Macaca mulatta QPCT Glutaminyl-peptide cyclotransferase

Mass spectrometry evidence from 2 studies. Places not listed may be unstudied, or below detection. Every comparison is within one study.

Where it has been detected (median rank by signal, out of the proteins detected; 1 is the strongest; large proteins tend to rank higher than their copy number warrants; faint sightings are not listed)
- cerebrospinal fluid  no. 440 of 750 (1 study)
- thyroid gland  no. 1800 of 5000 (1 study)
- pancreas  no. 1900 of 5300 (1 study)
- pituitary gland  no. 3000 of 7200 (1 study)

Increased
- aortic arch of female rhesus macaques; elderly (23-27 years) vs juvenile (3 years): 3.8-fold (n=4)
- aortic arch of female rhesus macaques; elderly (23-27 years) vs young adult (7-8 years): 3.5-fold (n=4)